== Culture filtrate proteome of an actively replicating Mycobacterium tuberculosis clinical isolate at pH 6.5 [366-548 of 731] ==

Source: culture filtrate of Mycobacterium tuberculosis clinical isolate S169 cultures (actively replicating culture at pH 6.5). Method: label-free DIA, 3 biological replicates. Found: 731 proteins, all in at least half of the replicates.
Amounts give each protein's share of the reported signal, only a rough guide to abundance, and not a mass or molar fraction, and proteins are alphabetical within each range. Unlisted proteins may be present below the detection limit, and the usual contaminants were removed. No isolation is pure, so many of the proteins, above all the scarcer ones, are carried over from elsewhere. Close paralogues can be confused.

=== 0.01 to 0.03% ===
gene	name
accD4	Biotin-dependent long chain acyl-coenzyme A carboxylase beta4 subunit
arcA	Arginine deiminase
argS	Arginine--tRNA ligase
aroQ	3-dehydroquinate dehydratase
ask	Aspartokinase
atpF	ATP synthase subunit b
atpFH	ATP synthase subunit b-delta
atpG	ATP synthase gamma chain
atsH	Conserved protein
blaC	Beta-lactamase
carD	RNA polymerase-binding transcription factor CarD
cdh	Probable CDP-diacylglycerol pyrophosphatase
ceoB	Trk system potassium uptake protein TrkA
chdC	Coproheme decarboxylase
csm3	CRISPR system Cms endoribonuclease Csm3
dapC	Probable N-succinyldiaminopimelate aminotransferase DapC
deoA	Thymidine phosphorylase
dut	Deoxyuridine 5'-triphosphate nucleotidohydrolase
eccB3	ESX-3 secretion system ATPase EccB3
echA15	Probable enoyl-CoA hydratase EchA15 (Enoyl hydrase) (Unsaturated acyl-CoA hydratase) (Crotonase)
echA6	Probable enoyl-CoA hydratase EchA6
echA9	3-hydroxyisobutyryl-CoA hydrolase
eis	N-acetyltransferase Eis
espL	ESX-1 secretion-associated protein EspL
fecB	Probable FEIII-dicitrate-binding periplasmic lipoprotein FecB
fecB2	Probable periplasmic iron-transport lipoprotein
gabD1	Succinate-semialdehyde dehydrogenase [NADP(+)] 1
gatB	Aspartyl/glutamyl-tRNA(Asn/Gln) amidotransferase subunit B
glgC	Glucose-1-phosphate adenylyltransferase
glgE	Alpha-1,4-glucan:maltose-1-phosphate maltosyltransferase
glnA2	Glutamine synthetase
glnH	Probable glutamine-binding lipoprotein GlnH (GLNBP)
guaA	GMP synthase [glutamine-hydrolyzing]
hisN	Histidinol-phosphatase
htm	2-heptyl-1-hydroxyquinolin-4(1H)-one methyltransferase
ilvC	Ketol-acid reductoisomerase (NADP(+))
kdc	Alpha-keto-acid decarboxylase
kgd	Multifunctional 2-oxoglutarate metabolism enzyme
leuA	2-isopropylmalate synthase
lldD	Putative L-lactate dehydrogenase
lpqM	Possible lipoprotein peptidase LpqM
lpqT	Putative lipoprotein LpqT
lsr2	Nucleoid-associated protein Lsr2
lysA	Diaminopimelate decarboxylase
mak	Maltokinase
manA	mannose-6-phosphate isomerase
mmaA4	Hydroxymycolate synthase MmaA4
mobA	Probable molybdenum cofactor guanylyltransferase
moxR1	Chaperone MoxR1
mpt83	Cell surface glycolipoprotein MPT83
murE	UDP-N-acetylmuramoyl-L-alanyl-D-glutamate--2,6-diaminopimelate ligase
nadC	Nicotinate-nucleotide pyrophosphorylase [carboxylating]
nat	Arylamine N-acetyltransferase
nrnA	Bifunctional oligoribonuclease and PAP phosphatase NrnA
nuoE	NADH-quinone oxidoreductase subunit E
pat	Aromatic amino acid aminotransferase
pcd	aldehyde dehydrogenase (NAD(+))
PE_PGRS38	PE-PGRS family protein PE_PGRS38
PE_PGRS39	PE-PGRS family protein PE_PGRS39
pgmA	Probable phosphoglucomutase PgmA (Glucose phosphomutase) (PGM)
pheA	Prephenate dehydratase
pheT	Phenylalanine--tRNA ligase beta subunit
phoP	Possible two component system response transcriptional positive regulator PhoP
pknB	Serine/threonine-protein kinase PknB
ponA2	
ppa	Inorganic pyrophosphatase
ppgK	Polyphosphate glucokinase
proA	Gamma-glutamyl phosphate reductase
prrA	Transcriptional regulatory protein PrrA
punA	Purine nucleoside phosphorylase
purE	N5-carboxyaminoimidazole ribonucleotide mutase
purH	Bifunctional purine biosynthesis protein PurH
pyk	Pyruvate kinase
ricR	Copper-sensing transcriptional repressor RicR
rplA	Large ribosomal subunit protein uL1
rplK	Large ribosomal subunit protein uL11
rpoZ	DNA-directed RNA polymerase subunit omega
rpsB	Small ribosomal subunit protein uS2
rpsG	Small ribosomal subunit protein uS7
rpsJ	Small ribosomal subunit protein uS10
rskA	Anti-sigma-K factor RskA
Rv0281	Putative S-adenosyl-L-methionine-dependent methyltransferase Rv0281
Rv0307c	Uncharacterized protein
Rv0426c	Possible transmembrane protein
Rv0546c	Conserved protein
Rv0566c	Nucleotide-binding protein Rv0566c
Rv0680c	Probable conserved transmembrane protein
Rv0738	Uncharacterized protein Rv0738
Rv0968	Uncharacterized protein Rv0968
Rv0999	DUF5642 domain-containing protein
Rv1056	Conserved protein
Rv1463	Probable conserved ATP-binding protein ABC transporter
Rv1855c	Possible oxidoreductase
Rv1856c	Putative oxidoreductase Rv1856c
Rv1869c	Probable reductase
Rv1906c	Conserved protein
Rv2161c	Conserved protein
Rv2175c	DNA-binding protein Rv2175c
Rv2228c	Bifunctional protein Rv2228c
Rv2468c	Uncharacterized protein Rv2468c
Rv2556c	UPF0047 protein Rv2556c
Rv2622	Possible methyltransferase (Methylase)
Rv2683	Conserved protein
Rv3015c	Cobalamin-independent methionine synthase MetE C-terminal/archaeal domain-containing protein
Rv3127	Uncharacterized protein Rv3127
Rv3256c	Conserved protein
Rv3329	Probable aminotransferase Rv3329
Rv3369	Conserved protein
Rv3400	Beta-phosphoglucomutase
Rv3548c	Probable short-chain type dehydrogenase/reductase
Rv3688c	Conserved protein
Rv3699	2-heptyl-1-hydroxyquinolin-4(1H)-one methyltransferase
Rv3813c	Conserved protein
Rv3835	Uncharacterized membrane protein Rv3835
Rv3920c	Conserved protein similar to jag protein
sigH	ECF RNA polymerase sigma factor SigH
sodC	Superoxide dismutase [Cu-Zn]
tig	Trigger factor
trpB	Tryptophan synthase beta chain
trxB1	Thioredoxin
valS	Valine--tRNA ligase
vapC1	Ribonuclease VapC1
virR	Vesiculogenesis and immune response regulator

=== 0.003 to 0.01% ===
gene name	protein name
asd	Aspartate-semialdehyde dehydrogenase
bkdC	Dihydrolipoyllysine-residue acyltransferase component of branched-chain alpha-ketoacid dehydrogenase complex
cpsA	Possible conserved protein CpsA
cysK1	O-acetylserine sulfhydrylase
eccA1	ESX-1 secretion system protein EccA1
echA5	Probable enoyl-CoA hydratase EchA5 (Enoyl hydrase) (Unsaturated acyl-CoA hydratase) (Crotonase)
enc	Type 1 encapsulin shell protein
end	Probable endonuclease 4
espG5	ESX-5 secretion-associated protein EspG5
fadA6	Steroid 3-ketoacyl-CoA thiolase FadA6
fadD31	Acyl-AMP synthetase
fadD32	Long-chain-fatty-acid--AMP ligase FadD32
fadE23	Probable acyl-CoA dehydrogenase FadE23
gltB	Glutamate synthase [NADPH] large chain
gltX	Glutamate--tRNA ligase
grcC1	Nonaprenyl diphosphate synthase
guaB1	GMP reductase
hisG	ATP phosphoribosyltransferase
khpA	RNA-binding protein KhpA
lppY	Probable conserved lipoprotein LppY
lpqG	Probable conserved lipoprotein LpqG
lpqY	Trehalose-binding lipoprotein LpqY
mbcA	Mycobacterial cidal antitoxin MbcA
mcr	Alpha-methylacyl-CoA racemase
moxR2	Probable methanol dehydrogenase transcriptional regulatory protein MoxR2
nadE	Glutamine-dependent NAD(+) synthetase
nusA	Transcription termination/antitermination protein NusA
oppA	Oligopeptide-binding protein OppA
pdxH	Pyridoxine 5'-phosphate oxidase
pknD	Serine/threonine-protein kinase PknD
pks13	Polyketide synthase Pks13
polA	DNA polymerase I
PPE31	PPE family protein PPE31
PPE38	Uncharacterized PPE family protein PPE38
ppiB	Probable peptidyl-prolyl cis-trans isomerase B
purQ	Phosphoribosylformylglycinamidine synthase subunit PurQ
regX3	Sensory transduction protein RegX3
rpsD	Small ribosomal subunit protein uS4
rpsQ	Small ribosomal subunit protein uS17
Rv0120c	Elongation factor G-like protein
Rv0248c	Probable succinate dehydrogenase [iron-sulfur subunit] (Succinic dehydrogenase)
Rv0250c	Uncharacterized protein Rv0250c
Rv0822c	Conserved protein
Rv1097c	Probable membrane glycine and proline rich protein
Rv1144	Uncharacterized oxidoreductase Rv1144
Rv1265	Uncharacterized protein Rv1265
Rv1531	Conserved protein
Rv1543	Uncharacterized oxidoreductase Rv1543
Rv2037c	Conserved transmembrane protein
Rv2253	Secreted protein
Rv2298	Uncharacterized oxidoreductase Rv2298
Rv2536	Probable conserved transmembrane protein
Rv2548A	Conserved protein
Rv2585c	Uncharacterized lipoprotein Rv2585c
Rv2672	Possible secreted protease
Rv2696c	Conserved alanine and glycine and valine rich protein
Rv2927c	Uncharacterized protein Rv2927c
Rv3207c	Conserved protein
Rv3295	Probable transcriptional regulatory protein (Probably TetR-family)
sodB	Superoxide dismutase [Fe]